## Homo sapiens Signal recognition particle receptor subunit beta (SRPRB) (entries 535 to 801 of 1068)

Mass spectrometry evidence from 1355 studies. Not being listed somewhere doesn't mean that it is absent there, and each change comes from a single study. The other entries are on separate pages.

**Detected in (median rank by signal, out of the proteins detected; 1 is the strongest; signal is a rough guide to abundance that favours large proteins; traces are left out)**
  iPSC-derived retinal pigment epithelium; #2000 of 7600 (1 study)
  mammary xenograft tumor (Homo sapiens with Mus musculus); #2100 of 8100 (1 study)
  SK-N-SH cells (Homo sapiens with Japanese encephalitis virus); #1300 of 3200 (1 study)
  retinal pigment epithelium; #2000 of 7100 (1 study)
  colorectal adenoma; #1700 of 5200 (2 studies, 1300 to 2100)
  placental villi (Homo sapiens with Zika virus); #1300 of 3200 (1 study)
  sonicate fluid; #1200 of 2700 (1 study)
  placental villi; #1300 of 3200 (1 study)
  iPSC-derived skeletal muscle cells; #800 of 1200 (1 study)
  UPMD2 cells; #1300 of 3200 (1 study)
  PC-3 and PC-3M cells; #1200 of 2600 (1 study)
  Panc 10.05 cells; #1700 of 5500 (1 study)
  iPSC-derived cardiomyocyte differentiation culture; #1600 of 4400 (1 study)
  SKOV3-IP1 cells; #1900 of 6300 (1 study)
  left ventricle; #1800 of 5600 (4 studies, 1300 to 2000)
  acute myeloid leukemia cells; #1600 of 4300 (1 study)
  monocyte-derived mature dendritic cells; #1500 of 3900 (1 study)
  skull bone marrow; #1600 of 4300 (1 study)
  CCRF-CEM cells; #1400 of 3600 (1 study)
  HCCLM3 cells; #1800 of 5800 (1 study)
  fibroblastic foci; #1200 of 2700 (1 study)
  kidney cortex; #1600 of 4600 (2 studies)
  HFF-1 cells (Homo sapiens with Monkeypox virus); #1300 of 3000 (1 study)
  colon; #1600 of 4300 (8 studies, middle half 1000 to 2100)
  adipose-derived stem cells; #1300 of 3100 (1 study)
  cartilage chondrocytes; #1300 of 3100 (1 study)
  AsPC-1 cells; #1800 of 5300 (2 studies, 1600 to 1900)
  blood platelets; #1400 of 3200 (3 studies, 1300 to 1900)
  BEAS-2B cells; #1700 of 5100 (2 studies, 1700 to 1800)
  EBC-1 cells; #1700 of 5000 (2 studies, 1600 to 1800)
  neutrophils; #1300 of 2900 (5 studies, 380 to 1700)
  A549-hACE2 cells; #2000 of 6700 (1 study)
  colon organoids; #1800 of 5400 (2 studies, 1700 to 1800)
  pancreatic tumor stroma; #1100 of 1900 (1 study)
  iPSC-derived neural cells; #2200 of 8300 (1 study)
  143B cells; #1600 of 4500 (1 study)
  oral squamous cell carcinoma; #1600 of 4600 (1 study)
  CD8+ T cells; #1200 of 2600 (3 studies, 890 to 1700)
  KM12SM cells; #2000 of 6700 (1 study)
  ileum; #1500 of 3500 (1 study)
  KURAMOCHI cells; #1700 of 5100 (1 study)
  WI-38 cells; #1200 of 2500 (1 study)
  A549-hACE2 cells (Homo sapiens with Severe acute respiratory syndrome coronavirus 2); #2000 of 6700 (1 study)
  left atrium; #1800 of 5300 (1 study)
  breast cell lines; #1200 of 2300 (1 study)
  UMRC-2 cells; #1200 of 2400 (1 study)
  IMR-32 cells; #1400 of 3200 (1 study)
  iPS cells; #1500 of 3800 (4 studies, 920 to 1700)
  MOLT-4 cells; #1900 of 5600 (2 studies, 1000 to 2700)
  endometrial stromal cells; #880 of 1300 (1 study)
  SK-N-SH cells; #1400 of 3300 (1 study)
  LOUCY cells; #1500 of 3600 (1 study)
  H292 cells; #1000 of 1700 (1 study)
  lung microvascular endothelial cells; #1700 of 4600 (1 study)
  hematopoietic stem cells; #1500 of 3500 (1 study)
  HCT-15 cells; #1900 of 5900 (2 studies, 1100 to 2700)
  A549-ACE2 cells (Homo sapiens with Severe acute respiratory syndrome-related coronavirus); #1900 of 5700 (1 study)
  foreskin fibroblasts; #1400 of 3000 (3 studies, 1300 to 1400)
  melanoma tumor; #1300 of 2700 (1 study)
  iPSC-derived myoblasts; #1900 of 5700 (1 study)
  JJN-3 cells; #2300 of 8400 (1 study)
  monocyte-derived mature dendritic cells (Homo sapiens with Human alphaherpesvirus 2); #1600 of 3900 (1 study)
  right atrial appendage; #1600 of 3900 (1 study)
  Caki-1 cells; #1500 of 3400 (1 study)
  transplanted colon organoids; #1800 of 4700 (1 study)
  BxPC-3 cells; #1500 of 3300 (3 studies, 1300 to 1500)
  QBI-293 cells; #2100 of 7000 (1 study)
  P12-ICHIKAWA cells; #1500 of 3300 (1 study)
  double-positive cells; #2000 of 5800 (1 study)
  ovarian carcinoma; #1700 of 4400 (1 study)
  thyroid; #1200 of 2200 (1 study)
  SUIT-2 cells; #1200 of 2300 (2 studies, 1000 to 1500)
  BT-549 cells; #2200 of 7000 (3 studies, 1100 to 2300)
  medulloblastoma; #2300 of 7700 (2 studies, 1600 to 3000)
  pancreatic neuroendocrine neoplasm; #2200 of 7000 (1 study)
  mature monocyte-derived dendritic cells (Homo sapiens with human herpesvirus 2); #1600 of 3800 (1 study)
  IGROV1 cells; #1900 of 5200 (1 study)
  CD4+CCR6+ T cells; #1900 of 5000 (1 study)
  midbrain organoids; #2100 of 6300 (1 study)
  carotid atherosclerotic plaque; #1800 of 4400 (1 study)
  SK-MEL-239 cells; #1800 of 4700 (1 study)
  RD cells (Homo sapiens with Enterovirus A71); #1300 of 2600 (1 study)
  neurons; #2000 of 5800 (1 study)
  induced regulatory T cells; #1600 of 3500 (1 study)
  stratum corneum; #1600 of 3500 (1 study)
  right ventricle myocardium; #1400 of 2600 (1 study)
  internal thoracic artery endothelial cells; #1500 of 3000 (1 study)
  monocyte-derived mature dendritic cells (Homo sapiens with Human alphaherpesvirus 1); #1700 of 3900 (1 study)
  colon goblet cells; #2200 of 6800 (1 study)
  proximal colon; #1100 of 1600 (1 study)
  iPSC-derived cortical neurons; #2000 of 5500 (2 studies, 1800 to 2200)
  PNT1A cells; #2000 of 5300 (1 study)
  RPTEC/TERT1 cells; #1600 of 3300 (2 studies, 1300 to 1800)
  HGEK-16 gingival keratinocytes; #1500 of 3100 (1 study)
  brainstem organoids; #1500 of 3000 (1 study)
  HGEK-16 gingival keratinocytes (Homo sapiens with Aggregatibacter aphrophilus with Aggregatibacter actinomycetemcomitans); #1600 of 3300 (1 study)
  mature monocyte-derived dendritic cells; #1700 of 3800 (1 study)
  SU-DIPGXIII cells; #1400 of 2600 (1 study)
  3D bone model; #1600 of 3300 (1 study)
  Mast97 cells; #2500 of 8700 (1 study)
  HGEK-16 gingival keratinocytes (Homo sapiens with Aggregatibacter actinomycetemcomitans); #1600 of 3300 (1 study)
  WaGa cells (Homo sapiens with Merkel cell polyomavirus); #1800 of 4200 (1 study)
  skeletal muscle; #1500 of 2900 (8 studies, middle half 1400 to 1700)
  pelvis bone marrow; #2000 of 5500 (1 study)
  stem cell-derived cerebral organoids; #2000 of 5600 (1 study)
  SK-OV-3 cells; #1800 of 4400 (4 studies, 1100 to 1900)
  skin-derived mast cells; #1800 of 4100 (1 study)
  LGG275 astrocytoma cells; #2000 of 5300 (1 study)
  RPE1 cells; #1500 of 3000 (5 studies, 500 to 1900)
  K029A cells; #2200 of 6600 (1 study)
  skin; #1800 of 4200 (6 studies, 1000 to 2300)
  aortic valve; #1700 of 3800 (1 study)
  stem cell-derived cardiomyocyte aggregates; #1700 of 4000 (1 study)
  urothelial tumoroids; #1700 of 3800 (1 study)
  monocyte-derived dendritic cells; #1300 of 2100 (1 study)
  pancreatic ductal adenocarcinoma xenograft (Homo sapiens with Mus musculus); #1500 of 2800 (1 study)
  tumor-associated macrophages; #1900 of 4700 (2 studies, 1500 to 2200)
  CFPAC-1 cells; #1300 of 2200 (2 studies, 1200 to 1400)
  lung alveoli; #1100 of 1700 (1 study)
  muscle-tendon tissue; #1500 of 3000 (1 study)
  mature monocyte-derived dendritic cells (Homo sapiens with human herpesvirus 1); #1700 of 3800 (1 study)
  luminal progenitor cells; #2100 of 5800 (1 study)
  regulatory T cells; #1600 of 3100 (1 study)
  intestinal epithelial cell monolayers; #2100 of 5500 (1 study)
  NCI-H929 cells; #2600 of 8500 (1 study)
  thymus; #1600 of 3100 (1 study)
  HFFF-TERT fibroblasts (Homo sapiens with human cytomegalovirus); #2100 of 5800 (1 study)
  differentiated neurons; #1600 of 3200 (1 study)
  Ewing sarcoma cells; #2400 of 7300 (1 study)
  HLE-B3 cells; #1900 of 4600 (1 study)
  platelets; #1700 of 3500 (5 studies, 1200 to 2000)
  iris; #1500 of 2800 (1 study)
  urothelial tumor cells; #1700 of 3700 (1 study)
  PeTa cells; #1700 of 3700 (1 study)
  brain; #2200 of 5700 (2 studies, 1800 to 2500)
  Caki-2 cells; #1600 of 3300 (1 study)
  2102Ep cells; #1600 of 3200 (1 study)
  HK-2 cells (Homo sapiens with Severe acute respiratory syndrome coronavirus 2); #1900 of 4300 (1 study)
  heart left ventricle; #2100 of 5500 (3 studies, 1300 to 2400)
  right atrium; #2100 of 5200 (2 studies, 1800 to 2300)
  aortic smooth muscle cells; #2100 of 5300 (1 study)
  meninges; #1400 of 2400 (1 study)
  iPSC-derived podocytes; #1700 of 3400 (1 study)
  ACHN cells; #1700 of 3400 (1 study)
  UPMM3 cells; #1600 of 3200 (1 study)
  subcutaneous adipose tissue; #1800 of 3900 (2 studies, 1500 to 2200)
  esophageal epithelium; #1400 of 2500 (1 study)
  spleen; #1700 of 3200 (1 study)
  intestinal organoid monolayers (Homo sapiens with microbial community); #2300 of 6300 (1 study)
  BT40 cells; #2000 of 4600 (1 study)
  kidney; #1800 of 3900 (5 studies, 1400 to 3900)
  dental pulp stem cells; #1900 of 4400 (1 study)
  stem cell-derived islets; #2000 of 4700 (1 study)
  MKL-1 cells (Homo sapiens with Merkel cell polyomavirus); #1800 of 3900 (1 study)
  memory T cells; #2200 of 5500 (1 study)
  pancreatic stroma; #1300 of 2000 (1 study)
  QH cells; #1800 of 3500 (1 study)
  HPDE cells; #1500 of 2500 (1 study)
  adrenal medulla; #1500 of 2400 (1 study)
  UPMM2 cells; #1600 of 3000 (1 study)
  epithelium overlying fibroblastic foci; #1500 of 2500 (1 study)
  glioblastoma tumor; #1700 of 3100 (1 study)
  JeKo-1 cells; #2200 of 5500 (1 study)
  CD8+ T cell clones; #1600 of 2800 (1 study)
  cardiac organoids; #2200 of 5200 (2 studies, 1400 to 2900)
  CD3+ T cells; #1700 of 3100 (1 study)
  pheochromocytoma cells; #1800 of 3600 (1 study)
  pancreatic β-like cell spheroids; #1500 of 2400 (1 study)
  prefrontal cortex; #2800 of 8500 (1 study)
  conventional CD4+ T cells; #1700 of 3000 (1 study)
  melanoma; #2600 of 7300 (3 studies, 1500 to 2600)
  Burkitt lymphoma tumor; #2100 of 4900 (1 study)
  small airway; #1600 of 2600 (1 study)
  Hs 766T cells; #1600 of 2700 (1 study)
  teratoma; #1800 of 3400 (1 study)
  MDA-MB-415 cells; #2000 of 4000 (1 study)
  hippocampal graft (Homo sapiens with Mus musculus); #2700 of 7600 (1 study)
  diffuse intrinsic pontine glioma cells; #1800 of 3300 (1 study)
  embryoid bodies; #2600 of 7200 (1 study)
  renal proximal tubular epithelial cells; #2700 of 7500 (1 study)
  KCNR cells; #2900 of 8700 (1 study)
  HEK293T cells (Homo sapiens with Severe acute respiratory syndrome coronavirus 2); #2300 of 5200 (1 study)
  temporal cortex; #2200 of 4800 (2 studies, 1700 to 2600)
  renal proximal tubular epithelial cells (Homo sapiens with BK polyomavirus); #2700 of 7500 (1 study)
  kidney organoids; #2000 of 3800 (2 studies, 1700 to 2200)
  soleus muscle; #2200 of 4700 (2 studies, 1600 to 2700)
  urinary bladder; #2100 of 4600 (1 study)
  cultured adipocytes; #2500 of 6000 (1 study)
  urothelial cells; #2800 of 7500 (1 study)
  visceral adipose tissue; #1600 of 2400 (2 studies, 1400 to 1700)
  pancreatic stellate cells; #2100 of 4200 (1 study)
  urothelial cells (Homo sapiens with BK polyomavirus); #2800 of 7500 (1 study)
  naive T cells; #2400 of 5400 (1 study)
  substantia nigra; #2300 of 5000 (2 studies, 2000 to 2600)
  infrarenal aorta; #1600 of 2300 (1 study)
  neural stem cell spheroids; #1700 of 2600 (1 study)
  MAST109 cells; #3000 of 8700 (1 study)
  alveolar type 2 epithelial cells; #1700 of 2600 (1 study)
  hippocampus; #2100 of 4200 (3 studies, 2100 to 3300)
  OCI cells; #1800 of 2900 (1 study)
  pancreatic duct-like organoids; #2400 of 5200 (2 studies, 1800 to 2900)
  BeWo b30 cells; #2100 of 4000 (1 study)
  cortical organoids; #2300 of 4900 (4 studies, 1500 to 2800)
  mitral valve; #1800 of 3000 (1 study)
  blood; #1900 of 3400 (1 study)
  medulloblastoma tumor; #3000 of 8300 (1 study)
  ALL-SIL cells; #1900 of 3300 (1 study)
  myocardium; #2600 of 6000 (1 study)
  heart; #2200 of 4200 (3 studies, 1600 to 2200)
  KARPAS-45 cells; #2000 of 3400 (1 study)
  bronchial epithelial cells (Homo sapiens with Severe acute respiratory syndrome-related coronavirus); #2500 of 5400 (1 study)
  endometrium; #2100 of 4000 (1 study)
  PL45 cells; #1700 of 2500 (1 study)
  chronic lymphocytic leukemia cells; #2100 of 3800 (3 studies, 1600 to 2300)
  B cells; #2300 of 4400 (2 studies, 1400 to 3300)
  anterior lens capsule; #2600 of 5500 (1 study)
  epidermis of skin equivalent; #2100 of 3700 (1 study)
  brainstem; #2200 of 4000 (1 study)
  VL-17A cells; #2800 of 6100 (1 study)
  low-grade serous ovarian cancer cells; #2000 of 3400 (1 study)
  high-grade glioma; #2400 of 4600 (1 study)
  thyroid gland; #2300 of 4100 (2 studies, 2100 to 2500)
  EGI-1 cells; #2700 of 5800 (1 study)
  bronchial epithelial cells (Homo sapiens with Severe acute respiratory syndrome coronavirus 2); #2600 of 5400 (1 study)
  SW48 cells; #2100 of 3400 (1 study)
  femoral artery; #2200 of 3600 (1 study)
  colon submucosa/wall; #2000 of 3000 (1 study)
  brain organoids (Homo sapiens with Oropouche virus); #2700 of 5200 (1 study)
  KM12L4a cells; #2900 of 5600 (1 study)
  metastatic pancreatic ductal adenocarcinoma tumor; #3300 of 7000 (1 study)
  interventricular septum; #2900 of 5400 (1 study)
  Flp-In 293 cells; #3500 of 7700 (1 study)
  pluripotent stem cell-derived neurons; #2600 of 4100 (1 study)
  kidney tubules; #2900 of 5000 (1 study)
  entorhinal cortex; #3000 of 4800 (1 study)
  white matter; #3600 of 6900 (1 study)
  nasal epithelium ALI culture (Homo sapiens with Severe acute respiratory syndrome coronavirus 2); #2900 of 4300 (1 study)
  CA1 region of hippocampus; #3300 of 5300 (1 study)
  nasal epithelium ALI culture; #3000 of 4300 (1 study)
  cerebral cortex; #3400 of 5500 (2 studies, 3300 to 3600)
  H9 embryonic stem cells; #3100 of 4600 (1 study)
  hESC-derived organoids; #4500 of 7200 (1 study)
  choroid plexus organoids; #4300 of 6300 (1 study)
  SEM cells; #4900 of 8100 (1 study)

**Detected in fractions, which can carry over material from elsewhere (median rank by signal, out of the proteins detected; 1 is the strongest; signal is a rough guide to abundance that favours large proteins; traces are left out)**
  HEK293T cells, REEP5-positive ER membrane vesicles; #46 of 3700 (1 study)
  myoblasts, membranes; #95 of 3000 (1 study)
  HEK293T cells, SEC61b-positive ER membrane vesicles; #74 of 1700 (1 study)
  metastatic melanoma tissue, extracellular vesicles; #150 of 6000 (1 study)
  SK-N-BE(2)-C cells, plasma membrane; #160 of 4900 (1 study)
  rhabdomyosarcoma cells, membranes; #180 of 4500 (1 study)
  MRC-5 cells, membranes; #160 of 2800 (1 study)
  lung adenocarcinoma cell lines, membranes; #150 of 2200 (1 study)
  HEK293T cells, microsomes; #270 of 6400 (1 study)
  SHEP21N cells, membranes; #210 of 3200 (1 study)
  HEK293F cells, microsomes; #230 of 3500 (1 study)
  SK-N-AS cells, plasma membrane; #280 of 4400 (1 study)
  K562 cells, lysosomes; #260 of 3700 (1 study)
  THP-1 macrophages, lipid droplets; #180 of 1600 (1 study)
  glioblastoma cells, mitochondria-associated membranes; #390 of 7500 (1 study)
  NLF cells, plasma membrane; #300 of 4300 (1 study)
  K562 cells, mitochondria; #260 of 3100 (1 study)
  Caco-2 cells, membranes; #260 of 2600 (1 study)
  SUM159PT cells, lipid droplets; #120 of 620 (1 study)
  Kelly cells, plasma membrane; #300 of 3400 (1 study)
  CD138+ myeloma plasma cells, cell surface; #120 of 510 (1 study)
  trophectoderm stem cells, nanovesicles; #250 of 2100 (1 study)
  K562 cells, mitochondria insoluble fraction; #300 of 2700 (1 study)